## Mus musculus Hdc, Histidine decarboxylase

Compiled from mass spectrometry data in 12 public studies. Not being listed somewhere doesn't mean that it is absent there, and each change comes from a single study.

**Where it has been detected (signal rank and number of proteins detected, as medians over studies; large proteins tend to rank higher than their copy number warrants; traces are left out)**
- peritoneal mast cells: no. 1600 of 4700 (1 study)
- kidney tubules: no. 2100 of 6600 (1 study)
- blood basophils: no. 2000 of 3700 (1 study)
- lung neutrophils: no. 2800 of 4200 (1 study)
- mast cells: no. 4300 of 6600 (1 study)
- kidney: no. 4700 of 7100 (4 studies, 3700 to 5700)
- blood progenitor cells: no. 5100 of 8300 (1 study)

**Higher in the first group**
- in vitro polarised CD4+ T cells from spleen and lymph nodes of mice; HDAC1 knockout vs wild type, under classical Th2 polarisation: 5.7× (n=4)

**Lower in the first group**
- blood neutrophils from adult mice with DSS-induced colitis; Wnt5a/Wnt5b double knockout vs wild type, both given DSS: 2.6× (n=3)
- FACS-sorted blood progenitor cells from mice; GATA-2 -77 enhancer mutant vs wild type: 55× (n=3)
- kidney of C57BL/6J mice; 4 weeks vs 1 week of age: quantified only in 1 week (n=10)
- in vitro polarised CD4+ T cells from spleen and lymph nodes of mice; pathogenic Th2 (TSLP + anti-GITR) vs classical Th2 polarisation, in HDAC1 knockout cells: 5× (n=4)

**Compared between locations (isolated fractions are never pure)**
- Mus musculus; sorted mast cells vs total peritoneal exudate cells: 9.8× higher (n=6)